Title: Pseudomonas putida aldehyde dehydrogenase (NAD(+)) (amaB)

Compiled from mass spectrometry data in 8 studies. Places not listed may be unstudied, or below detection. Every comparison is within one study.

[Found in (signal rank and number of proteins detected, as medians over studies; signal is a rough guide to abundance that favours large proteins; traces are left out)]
cultured cells  rank 670 of 2100 (8 studies, middle half 410 to 1100)

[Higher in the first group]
Pseudomonas putida KT2440 CRISPRi strains engineered for isoprenol production; CRISPRi PP_0812+PP_0815+PP_4189 vs control strain: 1.9× (n=3)
Pseudomonas putida KT2440 CRISPRi strains engineered for isoprenol production; CRISPRi PP_0814+PP_0815+PP_1506 vs control strain: 1.7× (n=3)
rhamnolipid-producing Pseudomonas putida JAG1 (KT2440 derivative) cells grown in M9 mineral medium; acetate vs glucose as sole carbon source: 1.8× (n=5)

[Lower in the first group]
engineered Pseudomonas putida KT2440 strain grown in M9 minimal medium; p-coumarate added to D-alanine and L-malate vs D-alanine and L-malate alone: 1.8× (n=3)
Pseudomonas putida KT2440 CRISPRi strains engineered for isoprenol production; CRISPRi PP_0368+PP_0751+PP_0812 vs control strain: 1.7× (n=3)
Pseudomonas putida KT2440 CRISPRi strains engineered for isoprenol production; CRISPRi PP_0368+PP_0751+PP_0813 vs control strain: 1.7× (n=3)